Title: G3NMK8, SERPIN domain-containing protein in Gasterosteus aculeatus

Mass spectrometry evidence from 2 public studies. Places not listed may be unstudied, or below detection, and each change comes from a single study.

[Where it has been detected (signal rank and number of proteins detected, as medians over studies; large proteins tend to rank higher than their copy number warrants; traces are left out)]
- body cavity fluid (Gasterosteus aculeatus with Schistocephalus solidus): no. 3 of 180 (1 study)
- body cavity fluid: no. 6 of 150 (1 study)
- gill: no. 140 of 1200 (1 study)